# Fbn1, Fibrillin 1 in Rattus norvegicus

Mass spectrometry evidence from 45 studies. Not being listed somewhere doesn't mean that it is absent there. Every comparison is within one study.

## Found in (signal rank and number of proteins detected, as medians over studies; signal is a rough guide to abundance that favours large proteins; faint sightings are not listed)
biotube graft: no. 2 of 1600 (1 study)
bone marrow mesenchymal stromal cells: no. 89 of 7300 (1 study)
cardiomyocyte-neuron co-culture: no. 55 of 2500 (1 study)
colon: no. 61 of 1800 (1 study)
neurointermediate lobe of pituitary: no. 160 of 7400 (2 studies, 120 to 190)
plantaris muscle: no. 140 of 1100 (1 study)
left atrium: no. 370 of 5600 (1 study)
right atrium: no. 380 of 5700 (1 study)
glomerulus: no. 410 of 6200 (1 study)
periodontal ligament: no. 130 of 600 (1 study)
skin: no. 170 of 780 (1 study)
submandibular gland: no. 420 of 4700 (1 study)
prostate: no. 400 of 3900 (1 study)
tibialis anterior muscle: no. 170 of 640 (1 study)
cerebrospinal fluid: no. 230 of 990 (1 study)
heart: no. 410 of 3200 (10 studies, middle half 310 to 920)
ovary: no. 450 of 2400 (1 study)
thymus: no. 750 of 3800 (1 study)
right ventricle: no. 940 of 5300 (1 study)
left ventricle: no. 1000 of 5400 (1 study)
heart left ventricle: no. 860 of 3300 (4 studies, 100 to 1200)
lung: no. 1400 of 7600 (2 studies, 1100 to 1600)
primitive heart tube: no. 1400 of 7100 (1 study)
cardiac fibroblasts: no. 910 of 2800 (1 study)
trigeminal ganglion: no. 1400 of 4800 (1 study)
skeletal muscle: no. 1300 of 3400 (1 study)
kidney tubules: no. 2000 of 5900 (1 study)
Sertoli cells: no. 1700 of 4400 (1 study)
kidney: no. 2400 of 6500 (2 studies, 1500 to 3300)
cardiomyocytes: no. 2200 of 5500 (1 study)
heart primordium: no. 2800 of 7200 (1 study)
atrial cardiomyocytes: no. 2200 of 4400 (1 study)
testis: no. 3500 of 5600 (1 study)

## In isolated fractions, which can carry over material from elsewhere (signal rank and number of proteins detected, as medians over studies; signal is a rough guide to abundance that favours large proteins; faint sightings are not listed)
spleen, extracellular matrix extract: no. 140 of 480 (1 study)
liver, microsomes: no. 1500 of 5400 (1 study)

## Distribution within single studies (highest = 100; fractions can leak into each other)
left atrium 100, right atrium 95, right ventricle 35, left ventricle 29
skeletal muscle 100, lung 88, kidney 29, testis 27
microvascular fragment spheroids 100, angiotumoroids 26

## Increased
myocardial infarction vs sham operation, 15 days after operation [heart tissue of rats]: 3.8× (n=3)
15 days vs day of myocardial infarction, untreated [heart tissue of rats]: 4.2× (n=3)
Tbx18 transduction vs GFP transduction [neonatal rat ventricular myocytes in culture]: 1.7× (n=5)

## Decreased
angiotumoroid (tumor cells plus microvascular fragments) vs microvascular fragment spheroid [angiotumoroids of primary rat breast tumor cells co-cultured with adipose-derived microvascular fragments in low-attachment culture vs spheroids of rat adipose-derived microvascular fragments grown in low-attachment culture]: 3.9× (n=4)
TNBS-induced ulcerative colitis vs untreated control [colon tissue of rats]: 2.2× (n=3)
morphine (10 mg/kg daily, 10 days) vs saline control [liver microsomal fraction of adult male Wistar rats]: 3.2× (n=3)

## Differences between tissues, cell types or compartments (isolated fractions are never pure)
cardiac fibroblasts vs cardiomyocytes [Rattus norvegicus]: 6.1× higher (n=3)
defect callus with scaffold vs contralateral bone, diabetic rats, 21 days [femoral bone tissue of rats]: 1.6× higher (n=4)
tubules vs glomeruli, after ex vivo perifusion [Rattus norvegicus]: 8.3× lower (n=3)
left atrium vs left ventricle [heart tissue of rats]: 3.4× higher (n=3)
lung vs kidney [Rattus norvegicus]: 2.8× higher (n=4)
right atrium vs right ventricle [heart tissue of rats]: 2.7× higher (n=3)
leg muscle vs kidney [Rattus norvegicus]: 3.8× higher (n=4)